## Drosophila melanogaster DCTN1-p150 Dynactin subunit 1 [P13496]

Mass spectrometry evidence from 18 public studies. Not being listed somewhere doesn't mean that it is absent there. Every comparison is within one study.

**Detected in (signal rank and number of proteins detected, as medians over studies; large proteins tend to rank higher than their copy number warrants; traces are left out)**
  S2R+ cells — no. 520 of 4200 (1 study)
  preblastoderm embryo extract — no. 520 of 2500 (1 study)
  prepupa — no. 1200 of 6900 (1 study)
  head — no. 1000 of 4600 (4 studies, 380 to 2000)
  trachea — no. 460 of 700 (1 study)
  testis — no. 1400 of 5700 (1 study)
  midgut — no. 860 of 1400 (3 studies, 840 to 1100)
  female reproductive tract — no. 960 of 1700 (1 study)
  embryo — no. 990 of 1600 (1 study)
  larva — no. 1800 of 5100 (2 studies, 1200 to 2400)
  whole body — no. 2000 of 4900 (2 studies, 1400 to 2500)

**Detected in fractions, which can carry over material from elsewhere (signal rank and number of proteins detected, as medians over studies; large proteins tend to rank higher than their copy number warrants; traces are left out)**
  S2 cells, lipid droplets — no. 710 of 4100 (1 study)
  Kc167 cells, nucleus — no. 750 of 3600 (1 study)

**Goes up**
  P. entomophila infection (16 h) vs uninfected — dissected guts of adult female Drosophila melanogaster — 1.8x (n=5)